## Macaca fascicularis MINK1 Misshapen like kinase 1 [A0A2K5VF50]

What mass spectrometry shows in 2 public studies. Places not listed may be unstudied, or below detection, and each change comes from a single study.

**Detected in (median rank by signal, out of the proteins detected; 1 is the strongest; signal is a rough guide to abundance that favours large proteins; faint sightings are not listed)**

- cerebral cortex | #1000 of 5300 (1 study)
- spinal cord | #1500 of 5200 (1 study)

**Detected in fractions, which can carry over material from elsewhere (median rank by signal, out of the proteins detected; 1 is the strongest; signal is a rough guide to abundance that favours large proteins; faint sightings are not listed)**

- cerebral cortex, synaptosomes | #2300 of 7900 (1 study)